# Phenylalanine ammonia-lyase (Os04g0518100) in Oryza sativa

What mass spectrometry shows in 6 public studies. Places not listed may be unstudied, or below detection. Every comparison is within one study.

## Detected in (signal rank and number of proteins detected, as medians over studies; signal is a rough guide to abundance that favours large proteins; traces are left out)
  leaf | #810 of 7700 (4 studies, 220 to 5100)
  shoot | #990 of 4300 (1 study)
  shoot (Oryza sativa with Rhizoctonia solani) | #1000 of 4300 (1 study)
  seedling | #1800 of 4200 (1 study)
  seed | #2700 of 6000 (1 study)

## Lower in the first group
  leaves of two-week-old hydroponically grown rice plants | 150 mM NaCl (12 h) vs untreated | 3x (n=3)

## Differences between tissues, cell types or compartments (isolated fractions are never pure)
  Oryza sativa | seed vs leaf | 15x lower (n=3)